# Proteins in the culture supernatant of wild-type Chromobacterium violaceum grown in minimal medium [1-377 of 1509]

Chromobacterium violaceum is an environmental Gram-negative bacterium that can cause opportunistic infections. It carries an active type VI secretion system (T6SS), a contractile injection apparatus that delivers toxins into neighbouring bacteria. Wild-type ATCC 12472 cells were grown in a defined minimal medium. The cell-free supernatant was cleared by repeated centrifugation and its proteins were precipitated for analysis.

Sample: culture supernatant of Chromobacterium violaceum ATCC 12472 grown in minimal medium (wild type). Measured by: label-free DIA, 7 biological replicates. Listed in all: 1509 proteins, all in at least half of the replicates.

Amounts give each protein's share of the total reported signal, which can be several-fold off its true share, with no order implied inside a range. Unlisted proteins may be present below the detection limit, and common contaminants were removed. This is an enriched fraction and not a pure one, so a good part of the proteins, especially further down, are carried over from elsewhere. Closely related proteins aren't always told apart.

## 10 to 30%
Symbol	Description
CV_2893	Uncharacterized protein

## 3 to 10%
Gene	Description
CV_0362	Probable thermolabile hemolysin, lecithin dependent
CV_0409	Probable bacteriophage tail sheath protein
CV_1440	Probable hydrolase transmembrane protein
CV_3977	Type VI secretion system tube protein Hcp
CV_4107	Peptidase M30
flaD	Flagellin

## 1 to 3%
Gene name	Protein name
CV_0096	GH16 domain-containing protein
CV_0311	Probable RTX (Repeat in structural toxin)
CV_0350	Probable phage sheath protein
CV_0410	Probable bacteriophage tail core protein
CV_3506	Probable protease
CV_4224	Peptidase S1 domain-containing protein
ompC	Porin signal peptide protein

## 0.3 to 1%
Gene name	Description
astD	N-succinylglutamate 5-semialdehyde dehydrogenase
CV_0060	Probable endonuclease
CV_0120	Probable amino acid ABC transporter, periplasmic amino acid-binding protein
CV_0349	Phage tail protein
CV_0971	Probable fumarylacetoacetate hydrolase
CV_1097	Probable binding protein component of ABC dipeptide transporter
CV_1297	Fimbrial-type adhesion domain-containing protein
CV_1369	Ricin B lectin domain-containing protein
CV_2001	microbial collagenase
CV_2564	Metalloprotease
CV_3986	Probable vgr related protein
CV_4240	Probable chitinase
CV_4329	Probable oligopeptide ABC transporter system, substrate-binding protein
CV_4364	Copper chaperone PCu(A)C
dnaK	Chaperone protein DnaK
flgK2	Flagellar hook-associated protein 1
flgL2	Flagellar hook-associated protein 3
fliD	Flagellar hook-associated protein 2
glnA	Glutamine synthetase
groEL2	Chaperonin GroEL 2
lasA	LasA protease
lasB	Neutral metalloproteinase
rmpM	Outer membrane protein A
tuf1	Elongation factor Tu

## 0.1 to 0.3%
Symbol	Name
ahcY	Adenosylhomocysteinase
aotJ	Arginine/ornithine transport system substrate-binding protein (ABC superfamily)
argT	Subunit of the lysine/arginine/ornithine transporter (ABC superfamily)
atpA	ATP synthase subunit alpha
atpD	ATP synthase subunit beta
cspD	Cold shock transcription regulator protein
cspE	Cold shock transcription regulator protein
CV_0341	Probable bacteriophge tail fiber protein
CV_0343	Probable phage FluMu protein gp47
CV_0345	Probable bacteriophage base plate protein
CV_0351	Mu-like prophage protein gp37
CV_0413	Uncharacterized protein
CV_0414	Phage protein U
CV_0417	Probable phage baseplate component
CV_0418	Probable tail fiber-related protein
CV_0422	Probable bacteriophage baseplate assembly protein
CV_0425	Uncharacterized protein
CV_0429	Probable bacteriophage tail fiber protein
CV_0431	Probable bacteriophage protein
CV_0441	Latex allergen
CV_0446	Probable ABC superfamily, transport protein
CV_0554	Probable carbohydrate-binding protein
CV_0932	DUF2147 domain-containing protein
CV_1275	Probable ABC transporter, periplasmic-binding protein
CV_1432	Probable vgr related protein
CV_1491	Probable outer membrane receptor
CV_1493	beta-N-acetylhexosaminidase
CV_1918	Probable hemolysin
CV_1963	PhoPQ-activated pathogenicity-related protein
CV_2002	SbsA Ig-like domain-containing protein
CV_2356	Cytokinin riboside 5'-monophosphate phosphoribohydrolase
CV_2651	Uncharacterized protein
CV_2983	Probable amino acid ABC transporter, periplasmic-binding protein
CV_3104	Probable porin signal peptide protein
CV_3276	Lipid/polyisoprenoid-binding YceI-like domain-containing protein
CV_3316	Probable chitinase
CV_3664	Isocitrate dehydrogenase
CV_3739	Alkyl hydroperoxide reductase C
CV_3931	Probable chitosanase A
dps	DNA-binding stress protein
dsbA	Thiol:disulfide interchange protein
eda	2-dehydro-3-deoxy-phosphogluconate aldolase
eno	phosphopyruvate hydratase
fepA	Enterobactin-iron outermembrane receptor protein
flgG2	Flagellar basal-body rod protein FlgG
gapA	Glyceraldehyde-3-phosphate dehydrogenase
glyA	Serine hydroxymethyltransferase
groEL1	Chaperonin GroEL 1
groES1	Co-chaperonin GroES
gtlA	Citrate synthase
ilvE	Branched-chain-amino-acid aminotransferase
phaZ1	Poly (3-hydroxybutyrate) depolymerase
ppa	Inorganic pyrophosphatase
rplL	Large ribosomal subunit protein bL12
rplO	Large ribosomal subunit protein uL15
rplP	Large ribosomal subunit protein uL16
rplQ	Large ribosomal subunit protein bL17
rpmA	Large ribosomal subunit protein bL27
sodB1	Superoxide dismutase
trxB	Thioredoxin reductase
tyrB1	Aminotransferase

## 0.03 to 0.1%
Gene name	Description
aceA	Isocitrate lyase
aceB	Malate synthase
aceE	Pyruvate dehydrogenase E1 component
ackA	Acetate kinase
algC	Phosphomannomutase
arcA	Arginine deiminase
arcB	Ornithine carbamoyltransferase, catabolic
argC	N-acetyl-gamma-glutamyl-phosphate reductase
argS	Arginine--tRNA ligase
aruC	Acetylornithine aminotransferase
asd	Aspartate-semialdehyde dehydrogenase
aspS	Aspartate--tRNA(Asp/Asn) ligase
carB	Carbamoyl-phosphate synthase large chain
clpP	ATP-dependent Clp protease proteolytic subunit
ctaQ	Metal-dependent carboxypeptidase
CV_0016	Probable vgr related protein
CV_0168	Twin-arginine translocation signal domain-containing protein
CV_0223	Uncharacterized protein
CV_0308	Probable agglutination protein
CV_0337	Probable bacteriophge tail fiber protein
CV_0338	Uncharacterized protein
CV_0339	Probable bacteriophge tail fiber protein
CV_0340	Probable tail fiber assembly protein
CV_0342	Phage tail protein
CV_0344	Phage protein GP46
CV_0346	Probable bacteriophage tail protein
CV_0347	Probable phage virion
CV_0360	Probable thermolabile hemolysin
CV_0405	Probable amino acid ABC transporter
CV_0407	Gp37 protein
CV_0421	Probable phage baseplate protein
CV_0424	Phage tail protein
CV_0534	Probable periplasmic protein
CV_0656	Probable hemolysin
CV_0707	Pectate lyase superfamily protein domain-containing protein
CV_0796	Probable periplasmic protein
CV_0928	Probable translational inhibitor protein
CV_1711	Uncharacterized protein
CV_1987	Probable metallopeptidase
CV_1989	Probable porin protein
CV_2019	Probable aldehyde dehydrogenase
CV_2025	Probable aminotransferase
CV_2297	Lipoprotein
CV_2347	Probable membrane lipoprotein
CV_2467	Probable membrane lipoprotein
CV_2525	Probable transmembrane protein
CV_2614	Cupin 2 conserved barrel domain-containing protein
CV_2721	Probable outer membrane protein
CV_2728	Probable alcohol dehydrogenase
CV_2736	Probable chitinase
CV_2753	Probable disulphide-isomerase
CV_3083	Probable UDP-sugar diphosphatase
CV_3157	Kinase inhibitor
CV_3184	Peptidyl-prolyl cis-trans isomerase
CV_3333	Probable sigma-54 modulation protein
CV_3393	Enamine/imine deaminase
CV_3394	Probable cystathionine gamma-lyase
CV_3426	Probable binding protein component of ABC dipeptide transporter
CV_3475	Uncharacterized protein
CV_3490	Probable glucan 1,4-a-glucosidase
CV_3829	Probable outer membrane porin
CV_3894	Probable 6-oxopurine nucleoside phosphorylase
CV_3896	Probable TonB-dependent receptor
CV_3971	DUF2235 domain-containing protein
CV_3975	Probable vgr related protein
CV_3976	OmpA-like domain-containing protein
CV_4304	Porin
cysK	Cysteine synthase
dapA	4-hydroxy-tetrahydrodipicolinate synthase
deoB	Phosphopentomutase
deoD	Purine nucleoside phosphorylase DeoD-type
dsbE	Thioredoxin-related transmembrane protein
ecpD	Chaperone protein ecpD
efp	Elongation factor P
fabD	Malonyl CoA-acyl carrier protein transacylase
fabF	3-oxoacyl-[acyl-carrier-protein] synthase 2
fbpA	ABC transporter, iron binding protein
fkpA	Peptidyl-prolyl cis-trans isomerase
flgD2	Basal-body rod modification protein FlgD
flgE2	Flagellar hook protein FlgE
flgF2	Flagellar basal body protein
fliC1	Flagellin
fpr	ferredoxin--NADP(+) reductase
fusA	Elongation factor G
gcvP	Glycine dehydrogenase (decarboxylating)
gcvT	Aminomethyltransferase
gdhA	glutamate dehydrogenase
ggt	Glutathione hydrolase proenzyme
goaG	4-aminobutyrate transaminase
gpmI	2,3-bisphosphoglycerate-independent phosphoglycerate mutase
gshB	Glutathione synthetase
hemB	Delta-aminolevulinic acid dehydratase
hemL	Glutamate-1-semialdehyde 2,1-aminomutase
hfq	RNA-binding protein Hfq
hmgA	Homogentisate 1,2-dioxygenase
hpd	4-hydroxyphenylpyruvate dioxygenase
htpG	Chaperone protein HtpG
hupB1	DNA-binding protein hu-beta
hutU	Urocanate hydratase
ilvC	Ketol-acid reductoisomerase (NADP(+))
kbl	2-amino-3-ketobutyrate coenzyme A ligase
lpcA	Phosphoheptose isomerase
lpdA1	Dihydrolipoyl dehydrogenase
lpdA2	Dihydrolipoyl dehydrogenase
maeB	NADP-dependent malate dehydrogenase
mdh	Malate dehydrogenase
metG	Methionine--tRNA ligase
mrcA	Penicillin-binding protein 1A
mtaD	5-methylthioadenosine/S-adenosylhomocysteine deaminase
mucD	Serine protease MucD
ndk	Nucleoside diphosphate kinase
ompW	Outer membrane protein W
oprC	Outer membrane protein OprC complement
pal	Peptidoglycan-associated lipoprotein
pepN	Aminopeptidase N
pgi1	Glucose-6-phosphate isomerase 1
pgk	Phosphoglycerate kinase
phaA	Acetyl-CoA acetyltransferase
phoD	Phosphodiesterase I
pnp	Polyribonucleotide nucleotidyltransferase
potD	Putrescine-binding periplasmic protein
ppsA	Phosphoenolpyruvate synthase
proY	Proline-specific permease
prs	Ribose-phosphate pyrophosphokinase
pstS	Phosphate-binding protein PstS
ptrB	Prolyl oligopeptidase family protein
ribE	Riboflavin synthase, alpha chain
ribH	6,7-dimethyl-8-ribityllumazine synthase
rplA	Large ribosomal subunit protein uL1
rplB	Large ribosomal subunit protein uL2
rplC	Large ribosomal subunit protein uL3
rplD	Large ribosomal subunit protein uL4
rplE	Large ribosomal subunit protein uL5
rplF	Large ribosomal subunit protein uL6
rplI	Large ribosomal subunit protein bL9
rplK	Large ribosomal subunit protein uL11
rplM	Large ribosomal subunit protein uL13
rplN	Large ribosomal subunit protein uL14
rplS	Large ribosomal subunit protein bL19
rplV	Large ribosomal subunit protein uL22
rplX	Large ribosomal subunit protein uL24
rpmI	Large ribosomal subunit protein bL35
rpoA	DNA-directed RNA polymerase subunit alpha
rpoB	DNA-directed RNA polymerase subunit beta
rpsA	30S ribosomal protein S1
rpsD	Small ribosomal subunit protein uS4
rpsG	Small ribosomal subunit protein uS7
rpsI	Small ribosomal subunit protein uS9
rpsM	Small ribosomal subunit protein uS13
rpsS	Small ribosomal subunit protein uS19
sbp	Sulfate transport system sulfate-binding protein
sdhA	Succinate dehydrogenase flavoprotein subunit
secY	Protein translocase subunit SecY
slyB	PAL cross-reacting lipoprotein
speA	Biosynthetic arginine decarboxylase
ssb	Single-stranded DNA-binding protein
sucC	Succinate--CoA ligase [ADP-forming] subunit beta
thiC	Phosphomethylpyrimidine synthase
tig	Trigger factor
tktA	Transketolase
tpiA	Triosephosphate isomerase
tpx	Thiol peroxidase
trxA	Thioredoxin
tsf	Elongation factor Ts
tyrB2	Putative 8-amino-7-oxononanoate synthase
ugpB	Glycerol-3-phosphate-binding periplasmic protein
zwf	Glucose-6-phosphate 1-dehydrogenase

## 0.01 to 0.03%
Gene	Protein name
aceF	Acetyltransferase component of pyruvate dehydrogenase complex
acpP	Acyl carrier protein
adi	Arginine decarboxylase
astB	N-succinylarginine dihydrolase
atoB	Acetyl-CoA C-acetyltransferase
atpG	ATP synthase gamma chain
bamA	Outer membrane protein assembly factor BamA
comL	Outer membrane protein assembly factor BamD
cpdB	2`,3`-cyclic-nucleotide 2`-phosphodiesterase
CV_0023	Probable vgr related protein
CV_0224	Probable carboxycyclohexadienyl dehydratase
CV_0306	Membrane fusion protein (MFP) family protein
CV_0348	Transglycosylase SLT domain-containing protein
CV_0408	Uncharacterized protein
CV_0416	Probable bacteriophage regulatory protein
CV_0432	Probable tail fiber assembly protein
CV_0727	Lysozyme
CV_0747	Probable transformylase
CV_0919	Probable C4-dicarboxylate-binding periplasmic protein
CV_0929	Carboxypeptidase regulatory-like domain-containing protein
CV_1195	Probable ABC transporter periplasmic binding protein
CV_1233	Probable vgr-related protein
CV_1330	Probable enoyl-CoA hydratase protein
CV_1346	Sec translocon accessory complex subunit YajC
CV_1365	Peptidase M14 carboxypeptidase A domain-containing protein
CV_1371	Ricin B lectin domain-containing protein
CV_1445	Outer membrane protein beta-barrel domain-containing protein
CV_1489	Probable periplasmic substrate-binding transport protein
CV_1539	Probable amino acid ABC transporter
CV_1762	Probable acyl-coA carboxylase subunit
CV_1891	Probable outer membrane protein
CV_1982	Probable tonB dependent receptor
CV_2051	Probable zinc-containing alcohol dehydrogenase
CV_2481	Probable amino acid ABC transporter
CV_2582	Probable secreted protein EspA
CV_2717	Probable extracellular serine protease
CV_2933	Probable signal peptide protein
CV_2992	Flagellar hook-length control protein-like C-terminal domain-containing protein
CV_3062	Probable enoyl-CoA hydratase
CV_3069	Cytochrome c
CV_3579	Outer membrane protein assembly factor BamC
CV_3620	Glutaredoxin
CV_3818	Probable electron transfer flavoprotein, beta subunit
CV_3819	Probable maoC-like dehydratase
CV_3972	DUF3304 domain-containing protein
CV_3982	Type VI secretion system-associated lipoprotein
CV_4124	Probable aminotransferase
CV_4309	Probable L-allo-threonine aldolase
cysB2	Cystathionine beta-synthase
dacC	serine-type D-Ala-D-Ala carboxypeptidase
dcp1	Peptidyl-dipeptidase Dcp
dnaN	Beta sliding clamp
edd	Phosphogluconate dehydratase
entB	isochorismatase
fabZ	3-hydroxyacyl-[acyl-carrier-protein] dehydratase FabZ
fadL	Long-chain fatty acid transport protein
fimD	Outer membrane usher protein
fliC3	Flagellin
frr	Ribosome-recycling factor
fumA	Fumarate hydratase class I
glnS	Glutamine--tRNA ligase
gloA	lactoylglutathione lyase
gltB	Glutamate synthase, large subunit
gltX	Glutamate--tRNA ligase
GroES	Co-chaperonin GroES
guaB	Inosine-5'-monophosphate dehydrogenase
hslU	ATP-dependent protease ATPase subunit HslU
hslV	ATP-dependent protease subunit HslV
hutH	Histidine ammonia-lyase
ileS	Isoleucine--tRNA ligase
infB	Translation initiation factor IF-2
katE	Catalase
leuB	3-isopropylmalate dehydrogenase
lon	Lon protease
lysC	Aspartokinase
metY	O-acetylhomoserine (Thiol)-lyase
mpd	Methyl parathion hydrolase
mucB	Negative regulator for alginate biosynthesis MucB
nrdA	Ribonucleoside-diphosphate reductase
nuoD	NADH-quinone oxidoreductase subunit D
nuoG	NADH-quinone oxidoreductase
nusG	Transcription termination/antitermination protein NusG
pepA	Probable cytosol aminopeptidase
petA	Ubiquinol-cytochrome c reductase iron-sulfur subunit
phaB	Acetoacetyl-CoA reductase
plcN	phospholipase C
pmbA	PmbA protein
prkA	Protein kinase
prlC	oligopeptidase A
purB	Adenylosuccinate lyase
purE	N5-carboxyaminoimidazole ribonucleotide mutase
purL	Phosphoribosylformylglycinamidine synthase
pykF	Pyruvate kinase
qor	Quinone oxidoreductase
rnr	Ribonuclease R
rpe	Ribulose-phosphate 3-epimerase
rplJ	Large ribosomal subunit protein uL10
rplW	Large ribosomal subunit protein uL23
rplY	Large ribosomal subunit protein bL25
rpmD	Large ribosomal subunit protein uL30
rpoC	DNA-directed RNA polymerase subunit beta'
rpsB	Small ribosomal subunit protein uS2
rpsE	Small ribosomal subunit protein uS5
sucB	Dihydrolipoyllysine-residue succinyltransferase component of 2-oxoglutarate dehydrogenase complex
sucD	Succinate--CoA ligase
talA	Transaldolase
tbpA	Thiamin-binding periplasmic protein
tdh	L-threonine 3-dehydrogenase
tolB	Tol-Pal system protein TolB
trpC	Indole-3-glycerol phosphate synthase
znuA	High-affinity zinc transport system substrate-binding protein

The most abundant proteins include the T6SS tube protein Hcp, several phage-like tail sheath and tube proteins, a lecithin-dependent hemolysin, various secreted proteases and flagellar proteins, all typical of a bacterial exoproteome. Cytoplasmic chaperones and enzymes such as GroEL, DnaK and elongation factor Tu are also present, most likely released by some cell lysis.